XP_015132180.1 (N-alpha-acetyltransferase 15, NatA auxiliary subunit) in Gallus gallus

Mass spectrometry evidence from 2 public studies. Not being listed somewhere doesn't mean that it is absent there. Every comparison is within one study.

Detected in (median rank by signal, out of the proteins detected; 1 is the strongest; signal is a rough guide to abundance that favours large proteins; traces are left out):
  egg tooth  rank 260 of 1400 (1 study)
  upper beak epithelium  rank 280 of 1500 (1 study)
  DF-1 cells (Gallus gallus with Infectious bursal disease virus)  rank 550 of 2900 (1 study)
  DF-1 cells  rank 590 of 2800 (1 study)